== LOC100779122 – Xyloglucan endotransglucosylase/hydrolase, Glycine max ==

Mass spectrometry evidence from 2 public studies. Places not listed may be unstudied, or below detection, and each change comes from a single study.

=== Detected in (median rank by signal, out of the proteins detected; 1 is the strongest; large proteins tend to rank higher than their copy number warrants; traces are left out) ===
  root — #1500 of 5500 (1 study)
  radicle — #1400 of 3100 (1 study)

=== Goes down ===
  radicles of germinating soybean seeds | 50 mM CaCl2 vs water | 6.4-fold (n=3)
  roots including hypocotyl of 4-day-old soybean seedlings, cultivar Enrei | flooding (2 days) vs non-flooded, in wild type | 2.7-fold (n=3)
  roots including hypocotyl of 4-day-old soybean seedlings, flooding-tolerant mutant line | flooding (2 days) vs non-flooded, in mutant line | 2.8-fold (n=3)